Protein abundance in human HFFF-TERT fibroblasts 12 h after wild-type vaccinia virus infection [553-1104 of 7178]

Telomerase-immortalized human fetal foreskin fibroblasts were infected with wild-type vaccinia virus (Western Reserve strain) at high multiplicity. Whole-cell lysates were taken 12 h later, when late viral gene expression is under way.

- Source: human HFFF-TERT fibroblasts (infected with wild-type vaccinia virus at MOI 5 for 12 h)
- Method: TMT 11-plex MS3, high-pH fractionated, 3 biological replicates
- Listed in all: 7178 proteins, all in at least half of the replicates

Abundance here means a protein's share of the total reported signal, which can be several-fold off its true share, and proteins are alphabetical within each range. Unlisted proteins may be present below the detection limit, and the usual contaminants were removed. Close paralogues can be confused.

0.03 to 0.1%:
- ABCE1 ATP-binding cassette sub-family E member 1
- ABCF1 ATP-binding cassette sub-family F member 1
- ABCF2 ATP-binding cassette sub-family F member 2
- AIMP1 Aminoacyl tRNA synthase complex-interacting multifunctional protein 1
- ALDH9A1 4-trimethylaminobutyraldehyde dehydrogenase
- ANLN Anillin
- ANXA7 Annexin A7
- AP3D1 AP-3 complex subunit delta-1
- ARHGDIA Rho GDP-dissociation inhibitor 1
- ARPC1B Actin-related protein 2/3 complex subunit 1B
- ARPC2 Actin-related protein 2/3 complex subunit 2
- ASNS Asparagine synthetase [glutamine-hydrolyzing]
- ATAD3B ATPase family AAA domain-containing protein 3B
- ATP2B4 Plasma membrane calcium-transporting ATPase 4
- ATP5F1C ATP synthase F(1) complex subunit gamma, mitochondrial
- ATXN2L Ataxin-2-like protein
- BAG3 BAG family molecular chaperone regulator 3
- CACYBP Calcyclin-binding protein
- CBR1 Carbonyl reductase [NADPH] 1
- CCAR1 Cell division cycle and apoptosis regulator protein 1
- CCDC47 PAT complex subunit CCDC47
- CD44 CD44 antigen
- CLASP1 CLIP-associating protein 1
- COL3A1 Collagen alpha-1(III) chain
- COL5A1 Collagen alpha-1(V) chain
- COL6A2 Collagen alpha-2(VI) chain
- CRYBG1 Beta/gamma crystallin domain-containing protein 1
- CSRP1 Cysteine and glycine-rich protein 1
- CTPS1 CTP synthase 1
- DCTN2 Dynactin subunit 2
- DDX5 Probable ATP-dependent RNA helicase DDX5
- DDX6 Probable ATP-dependent RNA helicase DDX6
- DNM1L Dynamin-1-like protein
- DNMT1 DNA (cytosine-5)-methyltransferase 1
- DOCK10 Dedicator of cytokinesis protein 10
- DOCK7 Dedicator of cytokinesis protein 7
- DYNC1I2 Cytoplasmic dynein 1 intermediate chain 2
- DYNC1LI2 Cytoplasmic dynein 1 light intermediate chain 2
- EEF1B2 Elongation factor 1-beta
- EHD1 EH domain-containing protein 1
- EIF2A Eukaryotic translation initiation factor 2A
- EIF2S3 Eukaryotic translation initiation factor 2 subunit 3
- EIF3E Eukaryotic translation initiation factor 3 subunit E
- EIF3I Eukaryotic translation initiation factor 3 subunit I
- EIF3L Eukaryotic translation initiation factor 3 subunit L
- EIF4A1 Eukaryotic initiation factor 4A-I
- EIF4A2 Eukaryotic initiation factor 4A-II
- EIF4G3 Eukaryotic translation initiation factor 4 gamma 3
- EIF5 Eukaryotic translation initiation factor 5
- EIF5A Eukaryotic translation initiation factor 5A-1
- EPS8 Epidermal growth factor receptor kinase substrate 8
- ERP44 Endoplasmic reticulum resident protein 44
- ETFB Electron transfer flavoprotein subunit beta
- FAM114A1 Protein NOXP20
- FAM120A Constitutive coactivator of PPAR-gamma-like protein 1
- FAT1 Protocadherin Fat 1
- FBL rRNA 2'-O-methyltransferase fibrillarin
- FH Fumarate hydratase, mitochondrial
- FILIP1L Filamin A-interacting protein 1-like
- FKBP9 Peptidyl-prolyl cis-trans isomerase FKBP9
- FNDC3A Fibronectin type-III domain-containing protein 3A
- GLG1 Golgi apparatus protein 1
- GLOD4 Glyoxalase domain-containing protein 4
- GOT2 Aspartate aminotransferase, mitochondrial
- GSS Glutathione synthetase
- H1-5 Histone H1.5
- H2AX Histone H2AX
- HADHB Trifunctional enzyme subunit beta, mitochondrial
- HCFC1 Host cell factor 1
- HNRNPF Heterogeneous nuclear ribonucleoprotein F
- HNRNPH1 Heterogeneous nuclear ribonucleoprotein H
- HSPE1 10 kDa heat shock protein, mitochondrial
- IDH2 Isocitrate dehydrogenase [NADP], mitochondrial
- IFI16 Gamma-interferon-inducible protein 16
- IGF2BP1 Insulin-like growth factor 2 mRNA-binding protein 1
- IKBIP Inhibitor of nuclear factor kappa-B kinase-interacting protein
- ITPR3 Inositol 1,4,5-trisphosphate-gated calcium channel ITPR3
- LAP3 Cytosol aminopeptidase
- LARP1 La-related protein 1
- LIMCH1 LIM and calponin homology domains-containing protein 1
- LIMS1 LIM and senescent cell antigen-like-containing domain protein 1
- LMAN1 Protein ERGIC-53
- LPP Lipoma-preferred partner
- LRRC59 Leucine-rich repeat-containing protein 59
- LUC7L2 Putative RNA-binding protein Luc7-like 2
- MAPRE1 Microtubule-associated protein RP/EB family member 1
- MARS1 Methionine--tRNA ligase, cytoplasmic
- MCM2 DNA replication licensing factor MCM2
- MCM7 DNA replication licensing factor MCM7
- MIA3 Transport and Golgi organization protein 1 homolog
- MME Neprilysin
- MOV10 Helicase MOV-10
- MRC2 C-type mannose receptor 2
- MTHFD1L Monofunctional C1-tetrahydrofolate synthase, mitochondrial
- MYCBP2 E3 ubiquitin-protein ligase MYCBP2
- MYL6B Myosin light chain 6B
- MYO6 Unconventional myosin-VI
- MYO9B Unconventional myosin-IXb
- NNT NAD(P) transhydrogenase, mitochondrial
- NOMO2 BOS complex subunit NOMO2
- NOP58 Nucleolar protein 58
- NQO1 NAD(P)H dehydrogenase [quinone] 1
- NSFL1C NSFL1 cofactor p47
- NSUN2 RNA cytosine C(5)-methyltransferase NSUN2
- NUCB1 Nucleobindin-1
- NUCB2 Nucleobindin-2
- NUP133 Nuclear pore complex protein Nup133
- NUP214 Nuclear pore complex protein Nup214
- OGDH 2-oxoglutarate dehydrogenase complex component E1
- OLA1 Obg-like ATPase 1
- OPG046 Deoxyuridine 5'-triphosphate nucleotidohydrolase from Vaccinia virus
- OPG048 Ribonucleoside-diphosphate reductase small chain from Vaccinia virus
- OPG052 Protein OPG052 from Vaccinia virus
- OPG109 RNA polymerase-associated transcription-specificity factor RAP94 from Vaccinia virus
- OPG154 Protein OPG154 from Vaccinia virus
- OPG176 Protein OPG176 from Vaccinia virus
- OPG188 Poxin from Vaccinia virus
- OPG199 Serine proteinase inhibitor 2 from Vaccinia virus
- OPG204 Soluble interferon alpha/beta receptor OPG204 from Vaccinia virus
- OSBP Oxysterol-binding protein 1
- P3H1 Prolyl 3-hydroxylase 1
- PAICS Bifunctional phosphoribosylaminoimidazole carboxylase/phosphoribosylaminoimidazole succinocarboxamide synthetase
- PAPSS2 Bifunctional 3'-phosphoadenosine 5'-phosphosulfate synthase 2
- PARVA Alpha-parvin
- PCBP3 Poly(rC)-binding protein 3
- PDCD11 Protein RRP5 homolog
- PDIA6 Protein disulfide-isomerase A6
- PEAK1 Inactive tyrosine-protein kinase PEAK1
- PGM3 Phosphoacetylglucosamine mutase
- PHB1 Prohibitin 1
- PHB2 Prohibitin-2
- PICALM Phosphatidylinositol-binding clathrin assembly protein
- PITRM1 Presequence protease, mitochondrial
- PLXNB2 Plexin-B2
- POLR2A DNA-directed RNA polymerase II subunit RPB1
- PPFIBP1 Liprin-beta-1
- PPP2R1A Serine/threonine-protein phosphatase 2A 65 kDa regulatory subunit A alpha isoform
- PRDX4 Peroxiredoxin-4
- PRDX5 Peroxiredoxin-5, mitochondrial
- PSAP Prosaposin
- PSAT1 Phosphoserine aminotransferase
- PSMA6 Proteasome subunit alpha type-6
- PSMC1 26S proteasome regulatory subunit 4
- PSMC5 26S proteasome regulatory subunit 8
- PSMC6 26S proteasome regulatory subunit 10B
- PSMD11 26S proteasome non-ATPase regulatory subunit 11
- PTK7 Inactive tyrosine-protein kinase 7
- PTPN11 Tyrosine-protein phosphatase non-receptor type 11
- QARS1 Glutamine--tRNA ligase
- RAB1A Ras-related protein Rab-1A
- RAB3GAP1 Rab3 GTPase-activating protein catalytic subunit
- RABGAP1 Rab GTPase-activating protein 1
- RAD21 Double-strand-break repair protein rad21 homolog
- RAN GTP-binding nuclear protein Ran
- RANGAP1 Ran GTPase-activating protein 1
- RCN1 Reticulocalbin-1
- RNF213 E3 ubiquitin-protein ligase RNF213
- RNH1 Ribonuclease inhibitor
- ROCK1 Rho-associated protein kinase 1
- RPA1 Replication protein A 70 kDa DNA-binding subunit
- RPL10A Large ribosomal subunit protein uL1
- RPL12 Large ribosomal subunit protein uL11
- RPL17 Large ribosomal subunit protein uL22
- RPL18A Large ribosomal subunit protein eL20
- RPL19 Large ribosomal subunit protein eL19
- RPL23A Large ribosomal subunit protein uL23
- RPL34 Large ribosomal subunit protein eL34
- RPN2 Dolichyl-diphosphooligosaccharide--protein glycosyltransferase subunit 2
- RPS11 Small ribosomal subunit protein uS17
- RPS19 Small ribosomal subunit protein eS19
- RPS4X Small ribosomal subunit protein eS4, X isoform
- RPS5 Small ribosomal subunit protein uS7
- RPSA Small ribosomal subunit protein uS2
- RRM1 Ribonucleoside-diphosphate reductase large subunit
- RSL1D1 Ribosomal L1 domain-containing protein 1
- RUVBL2 RuvB-like 2
- SBDS Ribosome maturation protein SBDS
- SCFD1 Sec1 family domain-containing protein 1
- SEC23A Protein transport protein Sec23A
- SEC63 Translocation protein SEC63 homolog
- SH3GL1 Endophilin-A2
- SHMT2 Serine hydroxymethyltransferase, mitochondrial
- SHROOM3 Protein Shroom3
- SMARCA4 SWI/SNF-related matrix-associated actin-dependent regulator of chromatin subfamily A member 4
- SMARCC1 SWI/SNF complex subunit SMARCC1
- SMARCC2 SWI/SNF complex subunit SMARCC2
- SMC2 Structural maintenance of chromosomes protein 2
- SNRNP70 U1 small nuclear ribonucleoprotein 70 kDa
- SNRPA U1 small nuclear ribonucleoprotein A
- SQOR Sulfide:quinone oxidoreductase, mitochondrial
- SRP14 Signal recognition particle 14 kDa protein
- SRP54 Signal recognition particle subunit SRP54
- SRP68 Signal recognition particle subunit SRP68
- SRRM2 Serine/arginine repetitive matrix protein 2
- SRSF1 Serine/arginine-rich splicing factor 1
- SSRP1 FACT complex subunit SSRP1
- ST13 Hsc70-interacting protein
- SYNE2 Nesprin-2
- SYNM Synemin
- TBL2 Transducin beta-like protein 2
- TCERG1 Transcription elongation regulator 1
- TMED2 Transmembrane emp24 domain-containing protein 2
- TMPO Lamina-associated polypeptide 2, isoform alpha
- TOP2A DNA topoisomerase 2-alpha
- TOR1AIP1 Torsin-1A-interacting protein 1
- TPM2 Tropomyosin beta chain
- TRIOBP TRIO and F-actin-binding protein
- TUBB Tubulin beta chain
- TWF1 Twinfilin-1
- TXLNA Alpha-taxilin
- TXN Thioredoxin
- USP47 Ubiquitin carboxyl-terminal hydrolase 47
- VASP Vasodilator-stimulated phosphoprotein
- VDAC2 Non-selective voltage-gated ion channel VDAC2
- VPS13C Intermembrane lipid transfer protein VPS13C
- VPS35 Vacuolar protein sorting-associated protein 35
- WASHC2A WASH complex subunit 2A
- WNT5A Protein Wnt-5a
- XPO1 Exportin-1
- YBX1 Y-box-binding protein 1

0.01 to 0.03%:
- AAK1 AP2-associated protein kinase 1
- ACAA2 3-ketoacyl-CoA thiolase, mitochondrial
- ACADM Medium-chain specific acyl-CoA dehydrogenase, mitochondrial
- ACAT1 Acetyl-CoA acetyltransferase, mitochondrial
- ACBD3 Golgi resident protein GCP60
- ACO1 Cytoplasmic aconitate hydratase
- ACO2 Aconitate hydratase, mitochondrial
- ACOT7 Cytosolic acyl coenzyme A thioester hydrolase
- ACOT9 Acyl-coenzyme A thioesterase 9, mitochondrial
- AGPS Alkyldihydroxyacetonephosphate synthase, peroxisomal
- AIFM1 Apoptosis-inducing factor 1, mitochondrial
- AK2 Adenylate kinase 2, mitochondrial
- AKR1A1 Aldo-keto reductase family 1 member A1
- ALCAM CD166 antigen
- AMPD2 AMP deaminase 2
- ANP32B Acidic leucine-rich nuclear phosphoprotein 32 family member B
- ANXA11 Annexin A11
- AP1G1 AP-1 complex subunit gamma-1
- AP2A2 AP-2 complex subunit alpha-2
- APPL2 DCC-interacting protein 13-beta
- ARFGAP3 ADP-ribosylation factor GTPase-activating protein 3
- ARFGEF1 Brefeldin A-inhibited guanine nucleotide-exchange protein 1
- ARHGAP1 Rho GTPase-activating protein 1
- ARHGAP35 Rho GTPase-activating protein 35
- ARHGEF12 Rho guanine nucleotide exchange factor 12
- ARPC3 Actin-related protein 2/3 complex subunit 3
- ARPC5 Actin-related protein 2/3 complex subunit 5
- ASAP1 Arf-GAP with SH3 domain, ANK repeat and PH domain-containing protein 1
- ATP13A1 Endoplasmic reticulum transmembrane helix translocase
- ATP2A3 Sarcoplasmic/endoplasmic reticulum calcium ATPase 3
- ATP5PD ATP synthase peripheral stalk subunit d, mitochondrial
- ATP6V1A V-type proton ATPase catalytic subunit A
- ATP6V1C1 V-type proton ATPase subunit C 1
- ATRX Transcriptional regulator ATRX
- ATXN2 Ataxin-2
- BAZ1B Tyrosine-protein kinase BAZ1B
- BOD1L1 Biorientation of chromosomes in cell division protein 1-like 1
- BRD4 Bromodomain-containing protein 4
- BTF3 Transcription factor BTF3
- C1orf198 Uncharacterized protein C1orf198
- CAP2 Adenylyl cyclase-associated protein 2
- CAPZA2 F-actin-capping protein subunit alpha-2
- CAVIN3 Caveolae-associated protein 3
- CBX3 Chromobox protein homolog 3
- CCDC88A Girdin
- CD2AP CD2-associated protein
- CDC5L Cell division cycle 5-like protein
- CEBPZ CCAAT/enhancer-binding protein zeta
- CHCHD3 MICOS complex subunit MIC19
- CHD3 Chromodomain-helicase-DNA-binding protein 3
- CHMP4B Charged multivesicular body protein 4b
- CHORDC1 Cysteine and histidine-rich domain-containing protein 1
- CLINT1 Clathrin interactor 1
- CNDP2 Cytosolic non-specific dipeptidase
- CNOT1 CCR4-NOT transcription complex subunit 1
- COBLL1 Cordon-bleu protein-like 1
- COL11A1 Collagen alpha-1(XI) chain
- COLGALT1 Procollagen galactosyltransferase 1
- COPS4 COP9 signalosome complex subunit 4
- COTL1 Coactosin-like protein
- CPT1A Carnitine O-palmitoyltransferase 1, liver isoform
- CS Citrate synthase, mitochondrial
- CTNNB1 Catenin beta-1
- CUL3 Cullin-3
- DAB2 Disabled homolog 2
- DBI Acyl-CoA-binding protein
- DBNL Drebrin-like protein
- DDX19B ATP-dependent RNA helicase DDX19B
- DDX23 Probable ATP-dependent RNA helicase DDX23
- DDX24 ATP-dependent RNA helicase DDX24
- DHX38 Pre-mRNA-splicing factor ATP-dependent RNA helicase PRP16
- DLD Dihydrolipoyl dehydrogenase, mitochondrial
- DNAJA2 DnaJ homolog subfamily A member 2
- DNAJC3 DnaJ homolog subfamily C member 3
- DNAJC7 DnaJ homolog subfamily C member 7
- DNAJC8 DnaJ homolog subfamily C member 8
- DOCK1 Dedicator of cytokinesis protein 1
- DPP3 Dipeptidyl peptidase 3
- DTYMK Thymidylate kinase
- ECH1 Delta(3,5)-Delta(2,4)-dienoyl-CoA isomerase, mitochondrial
- EDC4 Enhancer of mRNA-decapping protein 4
- EHBP1 EH domain-binding protein 1
- EIF3G Eukaryotic translation initiation factor 3 subunit G
- EIF3J Eukaryotic translation initiation factor 3 subunit J
- EIF4A3 Eukaryotic initiation factor 4A-III
- EML4 Echinoderm microtubule-associated protein-like 4
- EPS15 Epidermal growth factor receptor substrate 15
- EPS15L1 Epidermal growth factor receptor substrate 15-like 1
- ERAP1 Endoplasmic reticulum aminopeptidase 1
- ERBIN Erbin
- ERO1A ERO1-like protein alpha
- ERP29 Endoplasmic reticulum resident protein 29
- ESD S-formylglutathione hydrolase
- ETF1 Eukaryotic peptide chain release factor subunit 1
- EXOSC10 Exosome complex component 10
- FARP1 FERM, ARHGEF and pleckstrin domain-containing protein 1
- FARSB Phenylalanine--tRNA ligase beta subunit
- FEN1 Flap endonuclease 1
- FKBP15 FK506-binding protein 15
- FTSJ3 pre-rRNA 2'-O-ribose RNA methyltransferase FTSJ3
- FUBP3 Far upstream element-binding protein 3
- FXR1 RNA-binding protein FXR1
- G3BP1 Ras GTPase-activating protein-binding protein 1
- GALNT2 Polypeptide N-acetylgalactosaminyltransferase 2
- GBE1 1,4-alpha-glucan-branching enzyme
- GBP1 Guanylate-binding protein 1
- GCC2 GRIP and coiled-coil domain-containing protein 2
- GEMIN5 Gem-associated protein 5
- GIGYF2 GRB10-interacting GYF protein 2
- GLS Glutaminase kidney isoform, mitochondrial
- GNAI2 Guanine nucleotide-binding protein G(i) subunit alpha-2
- GNB2 Guanine nucleotide-binding protein G(I)/G(S)/G(T) subunit beta-2
- GOLGA2 Golgin subfamily A member 2
- GOLIM4 Golgi integral membrane protein 4
- GOPC Golgi-associated PDZ and coiled-coil motif-containing protein
- GRPEL1 GrpE protein homolog 1, mitochondrial
- GSR Glutathione reductase, mitochondrial
- GSTO1 Glutathione S-transferase omega-1
- GTF2I General transcription factor II-I
- HARS1 Histidine--tRNA ligase, cytoplasmic
- HDAC2 Histone deacetylase 2
- HDGFL2 Hepatoma-derived growth factor-related protein 2
- HEATR1 HEAT repeat-containing protein 1
- HERC4 Probable E3 ubiquitin-protein ligase HERC4
- HEXB Beta-hexosaminidase subunit beta
- HK2 Hexokinase-2
- HMGB2 High mobility group protein B2
- HNRNPD Heterogeneous nuclear ribonucleoprotein D0
- HTATSF1 17S U2 SnRNP complex component HTATSF1
- IGF2BP2 Insulin-like growth factor 2 mRNA-binding protein 2
- IPO7 Importin-7
- KANK2 KN motif and ankyrin repeat domain-containing protein 2
- KHDRBS1 KH domain-containing, RNA-binding, signal transduction-associated protein 1
- KIF4A Chromosome-associated kinesin KIF4A
- LETM1 Mitochondrial proton/calcium exchanger protein
- LMCD1 LIM and cysteine-rich domains protein 1
- LONP1 Lon protease homolog, mitochondrial
- LRPAP1 Alpha-2-macroglobulin receptor-associated protein
- LRRC47 Leucine-rich repeat-containing protein 47
- LRRFIP2 Leucine-rich repeat flightless-interacting protein 2
- LTA4H Leukotriene A-4 hydrolase
- LTBP1 Latent-transforming growth factor beta-binding protein 1
- MACROH2A1 Core histone macro-H2A.1
- MANF Mesencephalic astrocyte-derived neurotrophic factor
- MAP2K2 Dual specificity mitogen-activated protein kinase kinase 2
- MAP7D1 MAP7 domain-containing protein 1
- MCAM Cell surface glycoprotein MUC18
- MCM5 DNA replication licensing factor MCM5
- MICAL3 [F-actin]-monooxygenase MICAL3
- MICU1 Calcium uptake protein 1, mitochondrial
- MTA2 Metastasis-associated protein MTA2
- MTCL1 Microtubule cross-linking factor 1
- MTOR Serine/threonine-protein kinase mTOR
- MTREX Exosome RNA helicase MTR4
- MXRA5 Matrix-remodeling-associated protein 5
- MYDGF Myeloid-derived growth factor
- MYO5A Unconventional myosin-Va
- NANS N-acetylneuraminate-9-phosphate synthase
- NAPG Gamma-soluble NSF attachment protein
- NAT10 RNA cytidine acetyltransferase
- NBAS NBAS subunit of NRZ tethering complex
- NCAPH Condensin complex subunit 2
- NCKAP1 Nck-associated protein 1
- NCOR2 Nuclear receptor corepressor 2
- NEMF Ribosome quality control complex subunit NEMF
- NFKB1 Nuclear factor NF-kappa-B p105 subunit
- NIBAN1 Protein Niban 1
- NIBAN2 Protein Niban 2
- NNMT Nicotinamide N-methyltransferase
- NOP56 Nucleolar protein 56
- NPEPPS Puromycin-sensitive aminopeptidase
- NT5E 5'-nucleotidase
- NUP205 Nuclear pore complex protein Nup205
- NUP93 Nuclear pore complex protein Nup93
- OPA1 Dynamin-like GTPase OPA1, mitochondrial
- OPG037 Inhibitor of Apoptosis OPG037 from Vaccinia virus
- OPG063 Poly(A) polymerase catalytic subunit from Vaccinia virus
- OPG064 Protein OPG064 from Vaccinia virus
- OPG066 DNA-directed RNA polymerase 30 kDa polypeptide from Vaccinia virus
- OPG068 Protein OPG068 from Vaccinia virus
- OPG080 Ribonucleoside-diphosphate reductase large subunit from Vaccinia virus
- OPG084 RNA helicase NPH-II from Vaccinia virus
- OPG097 Protein OPG097 from Vaccinia virus
- OPG123 Nucleoside triphosphatase I from Vaccinia virus
- OPG124 mRNA-capping enzyme regulatory subunit OPG124 from Vaccinia virus
- OPG144 Virion membrane protein OPG144 precursor from Vaccinia virus
- OPG150 Intermediate transcription factor 3 large subunit from Vaccinia virus
- OPG187 B1 kinase from Vaccinia virus
- OPG190 Protein OPG190 from Vaccinia virus
- OPTN Optineurin
- OSBPL8 Oxysterol-binding protein-related protein 8
- PACSIN2 Protein kinase C and casein kinase substrate in neurons protein 2
- PAFAH1B1 Platelet-activating factor acetylhydrolase IB subunit beta
- PAPSS1 Bifunctional 3'-phosphoadenosine 5'-phosphosulfate synthase 1
- PARP4 Protein mono-ADP-ribosyltransferase PARP4
- PAWR PRKC apoptosis WT1 regulator protein
- PBRM1 Protein polybromo-1
- PCBP1 Poly(rC)-binding protein 1
- PCBP2 Poly(rC)-binding protein 2
- PCK2 Phosphoenolpyruvate carboxykinase [GTP], mitochondrial
- PCM1 Pericentriolar material 1 protein
- PEBP1 Phosphatidylethanolamine-binding protein 1
- PFAS Phosphoribosylformylglycinamidine synthase
- PGM2 Phosphopentomutase
- PHF3 PHD finger protein 3
- PITPNB Phosphatidylinositol transfer protein beta isoform
- PLAA Phospholipase A-2-activating protein
- PLCB3 1-phosphatidylinositol 4,5-bisphosphate phosphodiesterase beta-3
- PLOD3 Multifunctional procollagen lysine hydroxylase and glycosyltransferase LH3
- PPP1CA Serine/threonine-protein phosphatase PP1-alpha catalytic subunit
- PPP1R18 Phostensin
- PRDX2 Peroxiredoxin-2
- PREP Prolyl endopeptidase
- PRKAR1A cAMP-dependent protein kinase type I-alpha regulatory subunit
- PRMT1 Protein arginine N-methyltransferase 1
- PRPF19 Pre-mRNA-processing factor 19
- PRPF4 U4/U6 small nuclear ribonucleoprotein Prp4
- PRPF40A Pre-mRNA-processing factor 40 homolog A
- PSMA4 Proteasome subunit alpha type-4
- PSMA5 Proteasome subunit alpha type-5
- PSMB7 Proteasome subunit beta type-7
- PSMC4 26S proteasome regulatory subunit 6B
- PSMD13 26S proteasome non-ATPase regulatory subunit 13
- PSME2 Proteasome activator complex subunit 2
- PTBP1 Polypyrimidine tract-binding protein 1
- PTMS Parathymosin
- PTPN13 Tyrosine-protein phosphatase non-receptor type 13
- PTPN23 Tyrosine-protein phosphatase non-receptor type 23
- PUF60 Poly(U)-binding-splicing factor PUF60
- PXDN Peroxidasin homolog
- PXN Paxillin
- PYGL Glycogen phosphorylase, liver form
- RAB3GAP2 Rab3 GTPase-activating protein non-catalytic subunit
- RAB7A Ras-related protein Rab-7a
- RALY RNA-binding protein Raly
- RBBP6 E3 ubiquitin-protein ligase RBBP6
- RBM14 RNA-binding protein 14
- RBM28 RNA-binding protein 28
- RBM39 RNA-binding protein 39
- RCN2 Reticulocalbin-2
- RIF1 Telomere-associated protein RIF1
- RNF20 E3 ubiquitin-protein ligase BRE1A
- RNPEP Aminopeptidase B
- RPAP3 RNA polymerase II-associated protein 3
- RPL14 Large ribosomal subunit protein eL14
- RPL15 Large ribosomal subunit protein eL15
- RPL23 Large ribosomal subunit protein uL14
- RPL27 Large ribosomal subunit protein eL27
- RPL28 Large ribosomal subunit protein eL28
- RPL30 Large ribosomal subunit protein eL30
- RPL31 Large ribosomal subunit protein eL31
- RPL32 Large ribosomal subunit protein eL32
- RPL36AL Ribosomal protein eL42-like
- RPL37A Large ribosomal subunit protein eL43
- RPS13 Small ribosomal subunit protein uS15
- RPS18 Small ribosomal subunit protein uS13
- RPS21 Small ribosomal subunit protein eS21
- RPS23 Small ribosomal subunit protein uS12
- RPS24 Small ribosomal subunit protein eS24
- RPS4Y1 Small ribosomal subunit protein eS4, Y isoform 1
- RPS7 Small ribosomal subunit protein eS7
- RPS8 Small ribosomal subunit protein eS8
- RSF1 Remodeling and spacing factor 1
- RTRAF RNA transcription, translation and transport factor protein
- RUVBL1 RuvB-like 1
- S100A10 Protein S100-A10
- S100A11 Protein S100-A11
- S100A6 Protein S100-A6
- SACS Sacsin
- SAE1 SUMO-activating enzyme subunit 1
- SAFB Scaffold attachment factor B1
- SART1 U4/U6.U5 tri-snRNP-associated protein 1
- SCP2 Sterol carrier protein 2
- SCRN1 Secernin-1
- SDHA Succinate dehydrogenase [ubiquinone] flavoprotein subunit, mitochondrial
- SEC13 Protein SEC13 homolog
- SEC16A Protein transport protein Sec16A
- SEC23IP SEC23-interacting protein
- SEPTIN8 Septin-8
- SERPINB6 Serpin B6
- SET Protein SET
- SF3A3 Splicing factor 3A subunit 3
- SH3BP4 SH3 domain-binding protein 4
- SH3PXD2B SH3 and PX domain-containing protein 2B
- SKIC3 Superkiller complex protein 3
- SLC25A24 Mitochondrial adenyl nucleotide antiporter SLC25A24
- SLC25A3 Solute carrier family 25 member 3
- SLC25A5 ADP/ATP translocase 2
- SLC3A2 Amino acid transporter heavy chain SLC3A2
- SLTM SAFB-like transcription modulator
- SMARCA1 SWI/SNF-related matrix-associated actin-dependent regulator of chromatin subfamily A member 1
- SMARCA5 SWI/SNF-related matrix-associated actin-dependent regulator of chromatin subfamily A member 5
- SMG1 Serine/threonine-protein kinase SMG1
- SMS Spermine synthase
- SNX1 Sorting nexin-1
- SNX12 Sorting nexin-12
- SNX6 Sorting nexin-6
- SPATS2L SPATS2-like protein
- SRPRA Signal recognition particle receptor subunit alpha
- STAG2 Cohesin subunit SA-2
- STAT3 Signal transducer and activator of transcription 3
- STAU1 Double-stranded RNA-binding protein Staufen homolog 1
- STRAP Serine-threonine kinase receptor-associated protein
- STT3A Dolichyl-diphosphooligosaccharide--protein glycosyltransferase subunit STT3A
- SUB1 Activated RNA polymerase II transcriptional coactivator p15
- SUCLG2 Succinate--CoA ligase [GDP-forming] subunit beta, mitochondrial
- SUPT5H Transcription elongation factor SPT5
- SUPT6H Transcription elongation factor SPT6
- SVIL Supervillin
- TARDBP TAR DNA-binding protein 43
- THOC2 THO complex subunit 2
- TMF1 TATA element modulatory factor
- TMOD3 Tropomodulin-3
- TMX3 Protein disulfide-isomerase TMX3
- TOMM70 Mitochondrial import receptor subunit TOM70
- TPD52L2 Tumor protein D54
- TRIM25 E3 ubiquitin/ISG15 ligase TRIM25
- TXNL1 Thioredoxin-like protein 1
- UBE2N Ubiquitin-conjugating enzyme E2 N
- UBE2O (E3-independent) E2 ubiquitin-conjugating enzyme
- UBTF Nucleolar transcription factor 1
- UNC45A Protein unc-45 homolog A
- VACWR025 Complement control protein C3 from Vaccinia virus
- VBP1 Prefoldin subunit 3
- WASHC5 WASH complex subunit 5
- XPNPEP1 Xaa-Pro aminopeptidase 1
- XRN1 5'-3' exoribonuclease 1
- XRN2 5'-3' exoribonuclease 2
- YTHDF3 YTH domain-containing family protein 3
- ZC3H18 Zinc finger CCCH domain-containing protein 18
- ZMYND8 MYND-type zinc finger-containing chromatin reader ZMYND8
- ZRANB2 Zinc finger Ran-binding domain-containing protein 2